== Met-Asp ==

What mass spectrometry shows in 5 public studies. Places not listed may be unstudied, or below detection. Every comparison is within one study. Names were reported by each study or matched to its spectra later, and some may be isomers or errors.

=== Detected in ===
jejunum lumen (Homo sapiens)  1 study
intestinal lumen (Homo sapiens)  1 study
stool (Homo sapiens)  1 study
A549 cells (Homo sapiens)  1 study
A549 cells (Homo sapiens with Rickettsia parkeri)  1 study
cecal contents (Mus musculus)  1 study
cecal contents (Mus musculus with Eggerthella lenta)  1 study
large intestine contents (Mus musculus)  1 study
large intestine contents (Mus musculus with Eggerthella lenta)  1 study
small intestine contents (Mus musculus)  1 study
small intestine contents (Mus musculus with Eggerthella lenta)  1 study
hippocampus (Rattus norvegicus)  1 study